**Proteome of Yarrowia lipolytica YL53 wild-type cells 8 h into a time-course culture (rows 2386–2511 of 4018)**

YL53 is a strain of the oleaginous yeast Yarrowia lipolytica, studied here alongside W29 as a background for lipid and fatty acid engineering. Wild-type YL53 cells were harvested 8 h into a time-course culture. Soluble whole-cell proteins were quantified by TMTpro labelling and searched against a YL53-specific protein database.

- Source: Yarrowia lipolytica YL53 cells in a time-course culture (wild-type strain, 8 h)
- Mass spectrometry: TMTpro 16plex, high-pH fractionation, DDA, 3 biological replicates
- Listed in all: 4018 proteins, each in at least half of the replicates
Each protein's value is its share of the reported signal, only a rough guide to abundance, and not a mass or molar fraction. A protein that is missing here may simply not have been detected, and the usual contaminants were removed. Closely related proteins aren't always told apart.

| id | name | share (ppm) |
| --- | --- | --- |
| YALI_CBS10739_D002240.1 | Note:Protein of unknown function | 65 |
| YALI_CBS10739_D010310.1 | Note:Similar to csnD COP9 signalosome complex subunit 4 (Emericella nidulans (strain FGSC A4 / ATCC 38163 / CBS 112.46 / NRRL 194 / M139)) | 65 |
| YALI_CBS10739_B006410.1 | Note:Similar to GAR1 H/ACA ribonucleoprotein complex subunit GAR1 (Scheffersomyces stipitis (strain ATCC 58785 / CBS 6054 / NBRC 10063 / NRRL Y-11545)) | 65 |
| YALI_CBS10739_E004520.1 | Note:Similar to SAL1 Calcium-binding mitochondrial carrier SAL1 (Saccharomyces cerevisiae) | 65 |
| YALI_CBS10739_C003920.1 | Note:Protein of unknown function | 65 |
| YALI_CBS10739_A004630.1 | Note:Protein of unknown function | 65 |
| YALI_CBS10739_E016420.1 | Note:Similar to AVL9 Late secretory pathway protein AVL9 (Saccharomyces cerevisiae (strain ATCC 204508 / S288c)) | 64 |
| YALI_CBS10739_D006540.1 | Note:Similar to SPBC19G7.02 Putative aminodeoxychorismate lyase (Schizosaccharomyces pombe (strain 972 / ATCC 24843)) | 64 |
| YALI_CBS10739_F008490.1 | Note:Similar to MAC1 Metal-binding activator 1 (Candida albicans (strain SC5314 / ATCC MYA-2876)) | 64 |
| YALI_CBS10739_F000260.1 | Note:Similar to uap2 Splicing factor U2AF-associated protein 2 (Schizosaccharomyces pombe (strain 972 / ATCC 24843)) | 64 |
| YALI_CBS10739_A002200.1 | Note:Protein of unknown function | 64 |
| YALI_CBS10739_C006430.1 | Note:Similar to cay1 Splicing factor cactin (Schizosaccharomyces pombe (strain 972 / ATCC 24843)) | 64 |
| YALI_CBS10739_C006130.1 | Note:Similar to mrpl20 Large ribosomal subunit protein mL58 (Neurospora crassa (strain ATCC 24698 / 74-OR23-1A / CBS 708.71 / DSM 1257 / FGSC 987)) | 64 |
| YALI_CBS10739_C006050.1 | Note:Protein of unknown function | 64 |
| YALI_CBS10739_E005830.1 | Note:Similar to SGF29 SAGA-associated factor 29 (Saccharomyces cerevisiae (strain ATCC 204508 / S288c)) | 64 |
| YALI_CBS10739_F005610.1 | Note:Similar to ret3 Probable coatomer subunit zeta (Schizosaccharomyces pombe (strain 972 / ATCC 24843)) | 64 |
| YALI_CBS10739_A005750.1 | Note:Protein of unknown function | 64 |
| KAE1 | Note:Similar to KAE1 tRNA N6-adenosine threonylcarbamoyltransferase (Yarrowia lipolytica (strain CLIB 122 / E 150)) | 64 |
| YALI_CBS10739_C011120.1 | Note:Similar to pmp31 Plasma membrane proteolipid 31 (Schizosaccharomyces pombe (strain 972 / ATCC 24843)) | 64 |
| YALI_CBS10739_D000280.1 | Note:Similar to TIM21 Mitochondrial import inner membrane translocase subunit TIM21 (Yarrowia lipolytica (strain CLIB 122 / E 150)) | 64 |
| YALI_CBS10739_B001440.1 | Note:Similar to ubr1 E3 ubiquitin-protein ligase ubr1 (Schizosaccharomyces pombe (strain 972 / ATCC 24843)) | 64 |
| YALI_CBS10739_D007380.1 | Note:Protein of unknown function | 63 |
| YALI_CBS10739_E008120.1 | Note:Protein of unknown function | 63 |
| YALI_CBS10739_E010780.2 | Note:Similar to ECM15 UPF0045 protein ECM15 (Saccharomyces cerevisiae (strain ATCC 204508 / S288c)) | 63 |
| YALI_CBS10739_C010290.1 | Note:Similar to panB 3-methyl-2-oxobutanoate hydroxymethyltransferase (Emericella nidulans (strain FGSC A4 / ATCC 38163 / CBS 112.46 / NRRL 194 / M139)) | 63 |
| YALI_CBS10739_D006470.1 | Note:Similar to YNL234W Uncharacterized globin-like protein YNL234W (Saccharomyces cerevisiae (strain ATCC 204508 / S288c)) | 63 |
| YALI_CBS10739_B000100.1 | Note:Similar to RTR1 RNA polymerase II subunit B1 CTD phosphatase RTR1 (Saccharomyces cerevisiae (strain ATCC 204508 / S288c)) | 63 |
| YALI_CBS10739_F008900.1 | Note:Similar to KGD4 Alpha-ketoglutarate dehydrogenase subunit 4, mitochondrial (Chaetomium thermophilum (strain DSM 1495 / CBS 144.50 / IMI 039719)) | 63 |
| YALI_CBS10739_E001820.1 | Note:Similar to CFT1 Protein CFT1 (Yarrowia lipolytica (strain CLIB 122 / E 150)) | 63 |
| YALI_CBS10739_C010370.1 | Note:Similar to ECM25 Protein ECM25 (Saccharomyces cerevisiae (strain ATCC 204508 / S288c)) | 63 |
| YALI_CBS10739_F005930.1 |  | 63 |
| YALI_CBS10739_E008690.1 | Note:Similar to ulp1 Ubiquitin-like-specific protease 1 (Schizosaccharomyces pombe (strain 972 / ATCC 24843)) | 63 |
| YALI_CBS10739_E010710.1 | Note:Similar to YGL140C Uncharacterized membrane protein YGL140C (Saccharomyces cerevisiae (strain ATCC 204508 / S288c)) | 63 |
| YALI_CBS10739_F001180.1 | Note:Similar to udk Uridine kinase (Deinococcus deserti (strain DSM 17065 / CIP 109153 / LMG 22923 / VCD115)) | 63 |
| YALI_CBS10739_E006030.1 | Note:Similar to sfc1 Transcription factor tau subunit sfc1 (Schizosaccharomyces pombe (strain 972 / ATCC 24843)) | 63 |
| RIM20 | Note:Similar to RIM20 pH-response regulator protein RIM20 (Yarrowia lipolytica (strain CLIB 122 / E 150)) | 63 |
| YALI_CBS10739_F005280.1 | Note:Protein of unknown function | 63 |
| YALI_CBS10739_F008560.1 | Note:Similar to tyw1 S-adenosyl-L-methionine-dependent tRNA 4-demethylwyosine synthase (Schizosaccharomyces pombe (strain 972 / ATCC 24843)) | 63 |
| YALI_CBS10739_E007280.1 | Note:Similar to taf11 Transcription initiation factor TFIID subunit 11 (Schizosaccharomyces pombe (strain 972 / ATCC 24843)) | 62 |
| YALI_CBS10739_C007060.1 |  | 62 |
| YALI_CBS10739_F007020.1 | Note:Protein of unknown function | 62 |
| YALI_CBS10739_A005960.1 | Note:Protein of unknown function | 62 |
| ATG8 | Note:Similar to ATG8 Autophagy-related protein 8 (Yarrowia lipolytica (strain CLIB 122 / E 150)) | 62 |
| YALI_CBS10739_C001170.1 | Note:Similar to BIG1 Protein BIG1 (Eremothecium gossypii (strain ATCC 10895 / CBS 109.51 / FGSC 9923 / NRRL Y-1056)) | 62 |
| YALI_CBS10739_C001970.1 | Note:Protein of unknown function | 62 |
| YALI_CBS10739_C000780.1 | Note:Protein of unknown function | 62 |
| YALI_CBS10739_D001300.1 | Note:Similar to chsB Chitin synthase B (Aspergillus oryzae (strain ATCC 42149 / RIB 40)) | 62 |
| YALI_CBS10739_F006190.1 | Note:Similar to RPS30 Small ribosomal subunit protein eS30 (Candida albicans (strain SC5314 / ATCC MYA-2876)) | 62 |
| YALI_CBS10739_E015860.1 | Note:Similar to KIP2 Kinesin-like protein KIP2 (Eremothecium gossypii (strain ATCC 10895 / CBS 109.51 / FGSC 9923 / NRRL Y-1056)) | 62 |
| YALI_CBS10739_C000980.1 | Note:Similar to ALG12 Dol-P-Man:Man(7)GlcNAc(2)-PP-Dol alpha-1,6-mannosyltransferase (Saccharomyces cerevisiae (strain ATCC 204508 / S288c)) | 62 |
| YALI_CBS10739_F006570.1 | Note:Similar to Uchl3 Ubiquitin carboxyl-terminal hydrolase isozyme L3 (Mus musculus) | 62 |
| YALI_CBS10739_D007350.2 | Note:Protein of unknown function | 62 |
| YALI_CBS10739_E009540.1 | Note:Protein of unknown function | 62 |
| YALI_CBS10739_D011030.1 | Note:Similar to COPS6 COP9 signalosome complex subunit 6 (Pongo abelii) | 62 |
| YALI_CBS10739_D009070.1 | Note:Similar to CDC25 Cell division control protein 25 (Candida albicans (strain SC5314 / ATCC MYA-2876)) | 62 |
| ALG1 | Note:Similar to ALG1 Chitobiosyldiphosphodolichol beta-mannosyltransferase (Yarrowia lipolytica (strain CLIB 122 / E 150)) | 62 |
| YALI_CBS10739_F006970.1 | Note:Similar to YPR147C Lipid droplet-associated triacylglycerol lipase (Saccharomyces cerevisiae (strain ATCC 204508 / S288c)) | 62 |
| YALI_CBS10739_A006620.1 | Note:Similar to Eftud2 116 kDa U5 small nuclear ribonucleoprotein component (Mus musculus) | 62 |
| YALI_CBS10739_C010210.1 | Note:Similar to cka Casein kinase II subunit alpha (Neurospora crassa (strain ATCC 24698 / 74-OR23-1A / CBS 708.71 / DSM 1257 / FGSC 987)) | 62 |
| YALI_CBS10739_E014240.1 | Note:Similar to vsb1 Vacuolar basic amino acid transporter vsb1 (Schizosaccharomyces pombe (strain 972 / ATCC 24843)) | 62 |
| YALI_CBS10739_A000490.1 | Note:Similar to HAT2 Histone acetyltransferase type B subunit 2 (Candida glabrata (strain ATCC 2001 / BCRC 20586 / JCM 3761 / NBRC 0622 / NRRL Y-65 / CBS 138)) | 62 |
| YALI_CBS10739_D010300.1 | Note:Protein of unknown function | 61 |
| YALI_CBS10739_D003440.1 | Note:Similar to PSY4 Serine/threonine-protein phosphatase 4 regulatory subunit 2 (Saccharomyces cerevisiae (strain ATCC 204508 / S288c)) | 61 |
| YALI_CBS10739_E001680.1 | Note:Protein of unknown function | 61 |
| SNX41 | Note:Similar to SNX41 Sorting nexin-41 (Yarrowia lipolytica (strain CLIB 122 / E 150)) | 61 |
| YALI_CBS10739_A003320.1 | Note:Similar to san Probable N-acetyltransferase san (Drosophila melanogaster) | 61 |
| YALI_CBS10739_C002840.1 | Note:Protein of unknown function | 61 |
| LSM5 | Note:Similar to lsm5 U6 snRNA-associated Sm-like protein LSm5 (Schizosaccharomyces pombe (strain 972 / ATCC 24843)) | 61 |
| YALI_CBS10739_F000990.1 | Note:Similar to NAM2 Leucine--tRNA ligase, mitochondrial (Saccharomyces paradoxus) | 61 |
| YALI_CBS10739_A005770.1 | Note:Similar to YPL107W UPF0651 protein YPL107W, mitochondrial (Saccharomyces cerevisiae (strain ATCC 204508 / S288c)) | 61 |
| YALI_CBS10739_B005600.1 | Note:Similar to BIG1 Protein BIG1 (Yarrowia lipolytica (strain CLIB 122 / E 150)) | 61 |
| YALI_CBS10739_E014120.1 | Note:Similar to iec1 INO80 complex subunit 1 (Schizosaccharomyces pombe (strain 972 / ATCC 24843)) | 61 |
| YALI_CBS10739_C003180.1 | Note:Similar to At2g30000 PHD finger-like domain-containing protein 5A (Arabidopsis thaliana) | 61 |
| YALI_CBS10739_F000060.1 | Note:Similar to APL5 AP-3 complex subunit delta (Saccharomyces cerevisiae (strain ATCC 204508 / S288c)) | 61 |
| YALI_CBS10739_D004530.1 | Note:Protein of unknown function | 61 |
| YALI_CBS10739_B003790.1 | Note:Protein of unknown function | 61 |
| YALI_CBS10739_F003790.1 | Note:Similar to SPCC74.02c Cleavage and polyadenylation factor complex subunit C74.02c (Schizosaccharomyces pombe (strain 972 / ATCC 24843)) | 61 |
| YALI_CBS10739_D010950.1 | Note:Similar to ECM16 Probable ATP-dependent RNA helicase DHR1 (Saccharomyces cerevisiae (strain ATCC 204508 / S288c)) | 61 |
| YALI_CBS10739_E007260.1 | Note:Similar to SPCC70.05c Probable serine/threonine-protein kinase C70.05c (Schizosaccharomyces pombe (strain 972 / ATCC 24843)) | 61 |
| YALI_CBS10739_D007050.1 | Note:Similar to met-7 Cystathionine gamma-synthase (Neurospora crassa (strain ATCC 24698 / 74-OR23-1A / CBS 708.71 / DSM 1257 / FGSC 987)) | 61 |
| YALI_CBS10739_C003010.1 | Note:Similar to NVJ2 Nucleus-vacuole junction protein 2 (Saccharomyces cerevisiae (strain ATCC 204508 / S288c)) | 61 |
| YALI_CBS10739_F003560.1 | Note:Similar to SPBC1778.03c NAD-capped RNA hydrolase (Schizosaccharomyces pombe (strain 972 / ATCC 24843)) | 61 |
| YALI_CBS10739_F002190.1 | Note:Similar to nuc-1 Phosphorus acquisition-controlling protein (Neurospora crassa (strain ATCC 24698 / 74-OR23-1A / CBS 708.71 / DSM 1257 / FGSC 987)) | 61 |
| YALI_CBS10739_D006350.1 | Note:Similar to YOL098C Uncharacterized protein YOL098C (Saccharomyces cerevisiae (strain ATCC 204508 / S288c)) | 61 |
| YALI_CBS10739_F009200.1 | Note:Protein of unknown function | 61 |
| HER2 | Note:Similar to HER2 Glutamyl-tRNA(Gln) amidotransferase subunit A, mitochondrial (Yarrowia lipolytica (strain CLIB 122 / E 150)) | 60 |
| YALI_CBS10739_D010350.1 | Note:Similar to PUS4 tRNA pseudouridine synthase 4 (Saccharomyces cerevisiae (strain ATCC 204508 / S288c)) | 60 |
| YALI_CBS10739_D002820.1 | Note:Protein of unknown function | 60 |
| YALI_CBS10739_D009650.1 | Note:Similar to msk1 Lysine--tRNA ligase, mitochondrial (Schizosaccharomyces pombe (strain 972 / ATCC 24843)) | 60 |
| YALI_CBS10739_C007530.1 | Note:Similar to caf1 Poly(A) ribonuclease pop2 (Schizosaccharomyces pombe (strain 972 / ATCC 24843)) | 60 |
| YALI_CBS10739_E014780.1 | Note:Protein of unknown function | 60 |
| YALI_CBS10739_A004440.1 | Note:Similar to COPS7B COP9 signalosome complex subunit 7b (Bos taurus) | 60 |
| YALI_CBS10739_E009690.1 | Note:Similar to trx Thioredoxin (Neurospora crassa (strain ATCC 24698 / 74-OR23-1A / CBS 708.71 / DSM 1257 / FGSC 987)) | 60 |
| YALI_CBS10739_D011110.1 | Note:Similar to CCC2 Copper-transporting ATPase (Saccharomyces cerevisiae (strain ATCC 204508 / S288c)) | 60 |
| YALI_CBS10739_B006540.1 | Note:Similar to CHS3 Chitin synthase 3 (Candida albicans) | 60 |
| UNG1 | Note:Similar to ung1 Uracil-DNA glycosylase (Schizosaccharomyces pombe (strain 972 / ATCC 24843)) | 60 |
| YALI_CBS10739_E004970.1 | Note:Similar to APUM6 Pumilio homolog 6, chloroplastic (Arabidopsis thaliana) | 60 |
| YALI_CBS10739_C005500.1 | Note:Similar to tug1 Tubulin gamma chain (Schizosaccharomyces japonicus) | 60 |
| YALI_CBS10739_C005190.1 | Note:Similar to FIS1 Mitochondrial fission 1 protein (Yarrowia lipolytica (strain CLIB 122 / E 150)) | 60 |
| YALI_CBS10739_E015750.1 | Note:Similar to cya-4 Cytochrome c oxidase subunit 5, mitochondrial (Neurospora crassa (strain ATCC 24698 / 74-OR23-1A / CBS 708.71 / DSM 1257 / FGSC 987)) | 60 |
| YALI_CBS10739_E013560.1 | Note:Similar to SPBC16E9.10c Uncharacterized AAA domain-containing protein C16E9.10c (Schizosaccharomyces pombe (strain 972 / ATCC 24843)) | 59 |
| YALI_CBS10739_C002150.1 | Note:Similar to MSRB5 Peptide methionine sulfoxide reductase B5 (Arabidopsis thaliana) | 59 |
| YALI_CBS10739_E010530.1 | Note:Protein of unknown function | 59 |
| YALI_CBS10739_D001320.1 |  | 59 |
| YALI_CBS10739_E007200.1 | Note:Similar to FBP26 Fructose-2,6-bisphosphatase (Saccharomyces cerevisiae (strain ATCC 204508 / S288c)) | 59 |
| YALI_CBS10739_E013240.1 | Note:Similar to Dnajb8 DnaJ homolog subfamily B member 8 (Mus musculus) | 59 |
| YALI_CBS10739_C010100.1 | Note:Protein of unknown function | 59 |
| YALI_CBS10739_C011420.1 | Note:Similar to MRS3 Mitochondrial RNA-splicing protein MRS3 (Saccharomyces cerevisiae (strain ATCC 204508 / S288c)) | 59 |
| YALI_CBS10739_D008690.1 | Note:Similar to YOR131C Uncharacterized hydrolase YOR131C (Saccharomyces cerevisiae (strain ATCC 204508 / S288c)) | 59 |
| YALI_CBS10739_E005880.2 | Note:Similar to MDH1 Malate dehydrogenase, cytoplasmic (Candida albicans (strain SC5314 / ATCC MYA-2876)) | 59 |
| YALI_CBS10739_D009490.1 | Note:Similar to SPCC1672.11c Probable cation-transporting ATPase C1672.11c (Schizosaccharomyces pombe (strain 972 / ATCC 24843)) | 59 |
| YALI_CBS10739_D011230.1 | Note:Similar to PEX23 Peroxisomal membrane protein PEX23 (Ogataea parapolymorpha (strain ATCC 26012 / BCRC 20466 / JCM 22074 / NRRL Y-7560 / DL-1)) | 59 |
| ALO1 | Note:Similar to ALO1 D-arabinono-1,4-lactone oxidase (Yarrowia lipolytica (strain CLIB 122 / E 150)) | 59 |
| YALI_CBS10739_E013800.1 | Note:Similar to ELP4 Elongator complex protein 4 (Saccharomyces cerevisiae (strain ATCC 204508 / S288c)) | 59 |
| YALI_CBS10739_E007310.1 | Note:Protein of unknown function | 59 |
| YALI_CBS10739_D005320.1 | Note:Similar to Ndufaf7 Protein arginine methyltransferase NDUFAF7, mitochondrial (Mus musculus) | 59 |
| YALI_CBS10739_C000210.1 | Note:Similar to DNF1 Phospholipid-transporting ATPase DNF1 (Saccharomyces cerevisiae (strain ATCC 204508 / S288c)) | 59 |
| YALI_CBS10739_E009040.1 | Note:Similar to sec1 Protein transport protein sec1 (Schizosaccharomyces pombe (strain 972 / ATCC 24843)) | 58 |
| YALI_CBS10739_E001770.1 | Note:Similar to YJR124C Uncharacterized membrane protein YJR124C (Saccharomyces cerevisiae (strain ATCC 204508 / S288c)) | 58 |
| YALI_CBS10739_D006940.1 | Note:Similar to YJL055W LOG family protein YJL055W (Saccharomyces cerevisiae (strain ATCC 204508 / S288c)) | 58 |
| YALI_CBS10739_E015790.1 | Note:Similar to PKP2 | 58 |
| YALI_CBS10739_E011980.1 | Note:Similar to PPZ1 Serine/threonine-protein phosphatase PP-Z1 (Saccharomyces cerevisiae (strain ATCC 204508 / S288c)) | 58 |
| YALI_CBS10739_F003950.1 | Note:Similar to SAP3 Secreted aspartic protease 3 (Candida albicans (strain SC5314 / ATCC MYA-2876)) | 58 |
| YALI_CBS10739_E014880.1 | Note:Similar to NUP85 Nucleoporin NUP85 (Saccharomyces cerevisiae (strain ATCC 204508 / S288c)) | 58 |
| YALI_CBS10739_A002800.1 | Note:Protein of unknown function | 58 |
| YALI_CBS10739_D007780.1 | Note:Protein of unknown function | 58 |